## LOXL1, Lysyl oxidase homolog 1, Homo sapiens

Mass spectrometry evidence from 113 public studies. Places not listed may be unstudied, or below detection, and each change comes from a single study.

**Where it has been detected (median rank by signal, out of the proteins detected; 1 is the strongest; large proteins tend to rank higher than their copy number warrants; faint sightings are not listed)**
carotid atherosclerotic plaque; no. 580 of 4400 (1 study)
arterial media; no. 280 of 670 (1 study)
thoracic aorta; no. 940 of 6800 (1 study)
gastric tumor stroma; no. 540 of 1500 (1 study)
aqueous humor; no. 670 of 1500 (2 studies, 640 to 700)
amniotic fluid; no. 750 of 1700 (2 studies, 640 to 870)
pancreatic tumor stroma; no. 1000 of 1900 (1 study)
BT40 cells; no. 1600 of 4600 (1 study)
iPSC-derived retinal pigment epithelium; no. 2200 of 7600 (1 study)
dermal fibroblasts; no. 2000 of 5800 (3 studies, 1300 to 2600)
iPSC-derived astrocytes; no. 2200 of 6900 (2 studies, 930 to 3600)
olfactory neuroepithelial cells; no. 1600 of 2900 (1 study)
pancreatic tumor; no. 2600 of 8200 (2 studies, 2200 to 3100)
skin fibroblasts; no. 2300 of 5700 (3 studies, 2000 to 3900)
HFFF2 cells; no. 2600 of 6700 (1 study)
lentoid bodies; no. 3100 of 8700 (1 study)
ARPE-19 cells; no. 3100 of 8300 (1 study)
bone marrow stromal stem cells; no. 2100 of 3700 (1 study)
pancreatic stroma; no. 2600 of 5300 (1 study)
aortic valve; no. 2200 of 3800 (1 study)
left ventricle myocardium; no. 1900 of 2800 (1 study)
subcutaneous adipose tissue; no. 2500 of 4800 (2 studies, 2400 to 2600)
temporal artery; no. 2400 of 4200 (1 study)
occipital artery; no. 2600 of 4200 (1 study)
pleura; no. 3100 of 5500 (1 study)
valve interstitial cells; no. 3700 of 7600 (1 study)
astrocytes; no. 3200 of 5600 (1 study)
retinal pigment epithelium; no. 3600 of 7100 (1 study)
head and neck squamous cell carcinoma tumor; no. 4200 of 9200 (1 study)
cardiac fibroblasts; no. 2800 of 3900 (1 study)
MRC-5 cells; no. 3400 of 5900 (1 study)
fibroblasts; no. 3700 of 7200 (2 studies, 3600 to 3900)
urinary bladder; no. 3000 of 4600 (1 study)
iPSC-derived cardiomyocytes; no. 3700 of 6500 (1 study)
skin; no. 3400 of 5400 (1 study)
mesenchymal stem cells; no. 4000 of 6900 (2 studies, 3200 to 4900)
kidney tubulointerstitium; no. 4000 of 6800 (1 study)
liver; no. 3500 of 5100 (1 study)
MRC-5 cells (Homo sapiens with Simian adenovirus Y25 with Severe acute respiratory syndrome coronavirus 2); no. 3800 of 5900 (1 study)
HFFF-TERT fibroblasts (Homo sapiens with human cytomegalovirus); no. 4300 of 7300 (1 study)
midbrain organoids; no. 3900 of 6300 (1 study)
astrocytes (Homo sapiens with Human immunodeficiency virus 1 with Severe acute respiratory syndrome coronavirus 2); no. 3800 of 5600 (1 study)
IMR-90 cells; no. 4400 of 7500 (1 study)
astrocytes (Homo sapiens with Severe acute respiratory syndrome coronavirus 2); no. 3800 of 5600 (1 study)
foreskin fibroblasts; no. 4500 of 7200 (1 study)
embryoid bodies; no. 5000 of 9000 (1 study)
PC-3 cells; no. 4700 of 7600 (3 studies, 4500 to 5000)
BT-549 cells; no. 4700 of 7500 (1 study)
1BR3-hTERT cells; no. 4700 of 7400 (1 study)
lung; no. 5500 of 9800 (2 studies, 5000 to 5900)
pancreatic neuroendocrine neoplasm; no. 4700 of 7000 (1 study)
synovial membrane; no. 4800 of 7000 (1 study)
hTERT RPE-1 cells; no. 5100 of 7800 (2 studies, 4800 to 5400)
Merkel cell carcinoma xenograft tumor (Homo sapiens with Mus musculus); no. 6000 of 11000 (1 study)
osteoblasts; no. 4900 of 7100 (1 study)
colorectal tumor; no. 6200 of 10000 (1 study)
D283 Med cells; no. 6200 of 9600 (1 study)

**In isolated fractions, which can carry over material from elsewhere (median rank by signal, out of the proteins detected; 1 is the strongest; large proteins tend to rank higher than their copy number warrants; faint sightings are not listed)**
RPE-1 cells, cell-derived extracellular matrix; no. 30 of 1200 (1 study)
colorectal cancer organoids, culture medium; no. 140 of 3700 (1 study)
hemodialysis filter membrane eluate, eluate; no. 130 of 1000 (1 study)
iPSC-derived astrocytes, culture medium; no. 250 of 3100 (1 study)
lung fibroblasts, extracellular matrix; no. 200 of 850 (1 study)
adipose-derived stem cells, culture medium; no. 210 of 700 (1 study)
NB-19 cells, culture medium; no. 220 of 750 (1 study)
pancreatic stellate cells, culture medium; no. 280 of 1100 (1 study)
bone marrow mesenchymal stromal cells, culture medium; no. 400 of 1900 (1 study)
aorta, whole extract; no. 330 of 1200 (1 study)
keratinocytes, culture medium; no. 320 of 1200 (1 study)
ASC52telo cells, extracellular vesicles; no. 630 of 3700 (1 study)
adipocytes, culture medium; no. 440 of 1600 (1 study)
iPSC-derived cardiac fibroblast matrix, decellularized extracellular matrix; no. 880 of 5700 (1 study)
breast fibroblasts, extracellular vesicles; no. 510 of 1900 (1 study)
blood plasma, depleted of abundant proteins; no. 580 of 2200 (1 study)
dental pulp stem cells, culture medium; no. 660 of 2300 (1 study)
engineered vascular tissue, ECM-enriched extract (guanidine); no. 1500 of 7800 (1 study)

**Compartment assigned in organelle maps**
lysosome (UniProt gives secreted and extracellular space); SGBS adipocytes
nucleus (UniProt gives secreted and extracellular space); SGBS preadipocytes
endoplasmic reticulum (UniProt gives secreted and extracellular space); U2OS cells

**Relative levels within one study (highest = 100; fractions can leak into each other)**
central nervous system cancer cell lines 100, bone cancer cell lines 60, soft tissue cancer cell lines 43, pleura cancer cell lines 35, down to biliary tract cancer cell lines 8
cancer-associated fibroblasts culture medium 100, colorectal cancer cell lines culture medium 40, lung cancer cell lines culture medium 32, pancreatic cancer cell lines culture medium 26
GIN31 cells membranes 100, GIN28 cells membranes 83, GIN8 cells membranes 48
gastric tumor stroma 100, gastric tumor tissue immune cells 15
fractions of aorta: whole extract 100, anion exchange early peak 27, anion exchange late peak 15
fractions of aorta: whole extract 100, heparin cation exchange peak 52, anion exchange late peak 9

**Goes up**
human A673 Ewing sarcoma cells with doxycycline-inducible EWSR1-FLI1 shRNA; doxycycline-induced EWSR1-FLI1 knockdown vs untreated: 2.9x (n=3)
human ASC/TERT1 adipose-derived mesenchymal stem cells carrying an empty vector; osteogenic induction for 14 days vs growth medium (day 0), mock control cells: 3.1x (n=3)
surgically resected breast tissue from patients with triple-negative breast cancer; triple-negative breast tumor vs matched adjacent non-tumor tissue: 1.9x (n=9)
embryoid bodies differentiated from human H9 embryonic stem cells vs human H9 embryonic stem cells; embryoid body differentiation vs undifferentiated stem cells: 1.9x (n=3)
human EW-22 Ewing sarcoma cells with doxycycline-inducible EWSR1-FLI1 shRNA; doxycycline-induced EWSR1-FLI1 knockdown vs untreated: 2.1x (n=3)
human HFFF-TERT fibroblasts; MG132 (from 2 h after infection) vs no MG132, in vaccinia virus infection at 12 h: 1.3x (n=3)
human HT-1080 fibrosarcoma cells; RSL3 vs vehicle (DMSO): 1.5x (n=3)
human hTERT RPE-1 retinal pigment epithelial cells; ionizing radiation-induced senescence vs proliferating cells: 4.7x (n=4)
proliferative early-passage human IMR90 lung fibroblasts; serum starvation (0.01% FBS, 1 day) vs complete medium: 1.6x (n=3)
human hiPSC-derived Ngn2-induced neurons vs human hiPSCs; Ngn2-induced neurons (18 days) vs hiPSCs: 3.5x (n=2)
H9 human embryonic stem cells differentiating into induced neurons by NGN2 induction; day 2 vs day 0 of neuronal differentiation: 2.7x (n=2)
H9 human embryonic stem cells differentiating into induced neurons by NGN2 induction; day 4 vs day 0 of neuronal differentiation: 2.5x (n=2)
H9 human embryonic stem cells differentiating into induced neurons by NGN2 induction; day 6 vs day 0 of neuronal differentiation: 3.3x (n=2)
H9 human embryonic stem cells differentiating into induced neurons by NGN2 induction; day 8 vs day 0 of neuronal differentiation: 4.2x (n=2); this study has 2 more such comparisons
human KOLF2.1J iPSCs differentiated into neurons in culture; day 3 of neuronal differentiation vs undifferentiated iPSCs: 6.7x (n=5)
human KOLF2.1J iPSCs differentiated into neurons in culture; day 7 of neuronal differentiation vs undifferentiated iPSCs: 4.3x (n=5)
human KOLF2.1J iPSCs differentiated into neurons in culture; day 10 of neuronal differentiation vs undifferentiated iPSCs: 2.8x (n=5)
human KOLF2.1J iPSCs differentiated into neurons in culture; day 14 of neuronal differentiation vs undifferentiated iPSCs: 2.8x (n=5)
human KOLF2.1J iPSCs differentiated into neurons in culture; day 21 of neuronal differentiation vs undifferentiated iPSCs: 1.8x (n=5)
human PC3 prostate cancer cells vs human RWPE-1 benign prostate epithelial cells; PC3 prostate cancer cells vs benign RWPE-1 cells, both in MEM: quantified only in PC3 (n=3)
in vitro differentiated human SGBS adipocytes; 10 µM TBBPA vs DMSO (4 days): 2.1x (n=4)
in vitro differentiated human SGBS adipocytes; 10 µM TCBPA vs DMSO (4 days): 2.2x (n=4)
in vitro differentiated human SGBS adipocytes; 10 µM TBBPA vs DMSO (8 days): 2.9x (n=4)
in vitro differentiated human SGBS adipocytes; 10 µM TCBPA vs DMSO (8 days): 4.3x (n=4)

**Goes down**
conditioned medium of human adipocytes differentiated in culture from adipose-derived stem cells; HSL siRNA knockdown vs control GFP siRNA: 1.5x (n=8)
adrenal gland tissue from children; adrenocortical tumour vs normal adrenal tissue: 1.7x (n=32)
albumin-depleted amniotic fluid from pregnant women; about 26 weeks vs about 20 weeks of gestation: 1.5x (n=7)
primary human brain astrocytes cultured from healthy cortical tissue; SARS-CoV-2 infection vs mock: 1.7x (n=3)
primary human brain astrocytes cultured from healthy cortical tissue; HIV-1 and SARS-CoV-2 co-infection vs mock: 1.5x (n=3)
concentrated conditioned medium of human bone marrow-derived multipotent stromal cells cultured in serum-free medium; CHIR99021 plus IFN-gamma vs untreated: 1.7x (n=4)
human bone marrow-derived mesenchymal stromal cells expanded in culture; adipogenic differentiation (14 days) vs undifferentiated: 4.5x (n=5)
human HFF-1 foreskin fibroblasts; HCMV infection (72 h) vs mock, in wild-type cells: quantified only in WT mock 72h (n=4)
human HFFF-TERT fibroblasts; vaccinia virus 8 h vs 18 h mock: 1.5x (n=3)
human HFFF-TERT fibroblasts; vaccinia virus 12 h vs 18 h mock: 1.7x (n=3)
human HFFF-TERT fibroblasts; vaccinia virus 18 h vs 18 h mock: 2.3x (n=3)
human HMC3 microglial cells; Torin2 (24 h) vs DMSO: 1.8x (n=3)
proliferative early-passage human IMR90 lung fibroblasts; Inflachromene (5 days) vs untreated: 2.4x (n=3)
proliferative early-passage human IMR90 lung fibroblasts; DMAG-17 (3 days) vs untreated: 1.6x (n=3)
proliferative early-passage human IMR90 lung fibroblasts; hydrogen peroxide (2 h, lysed 24 h later) vs untreated: 1.6x (n=3)
human induced pluripotent stem cells 201B7 vs human dermal fibroblasts HDF1388 in culture; iPSC 201B7 vs parental dermal fibroblasts: quantified only in Fibroblasts (n=3)
immortalized human KM155C25 skeletal muscle satellite cells; differentiation day 1 (24 h) vs proliferating myoblasts (day -1): 1.9x (n=3)
human MCF7 breast cancer cells; STARD7 shRNA knockdown vs control shRNA: 1.6x (n=3)
human induced pluripotent stem cell-derived retinal pigment epithelium monolayers; 12 h after enzymatic dissociation vs undissociated monolayer: 2.5x (n=3)
human induced pluripotent stem cell-derived retinal pigment epithelium monolayers; 48 h after enzymatic dissociation vs undissociated monolayer: 1.8x (n=3)
full-thickness skin biopsies from leg wounds of healthy older adults; 2 days after wounding vs 1 day after wounding: 1.4x (n=14)
human U251 glioblastoma cells under continuous temozolomide treatment; temozolomide for 21 days vs untreated: 1.7x (n=5)

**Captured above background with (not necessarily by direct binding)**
anti-GFP pull-downs from human HEK293 cells; GFP-NRBP1 pull-down vs wild-type cells (no GFP), untreated: quantified only in GFP-NRBP1 untreated (n=5, technical repeats)
GFP-Trap pull-downs from human hTERT-RPE1 cells stably expressing GFP-WDFY2 vs GFP-Trap pull-downs from human hTERT-RPE1 cells stably expressing GFP; GFP-WDFY2 pull-down vs GFP alone: 3.4x (n=3)

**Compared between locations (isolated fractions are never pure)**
guanidine-HCl extracts of thoracic aortic aneurysm tissue from patients; anion exchange late peak vs protein extract: 4.2x lower (n=3)
guanidine-HCl extracts of thoracic aortic aneurysm tissue from patients; anion exchange early peak vs protein extract: 3.7x lower (n=3)
guanidine-HCl extracts of thoracic aortic aneurysm tissue from patients; heparin cation exchange peak vs protein extract: 2.5x lower (n=4)
Homo sapiens cardiac progenitor cells extracellular vesicles; P1 subpopulation vs unfractionated bulk sEVs: 2.8x lower (n=4)
laser-microdissected formalin-fixed paraffin-embedded lung sections from people with idiopathic pulmonary fibrosis; blood vessels vs alveoli: 5.8x higher (n=3)
Homo sapiens; stroma vs tumor epithelium: 6.6x higher (n=15)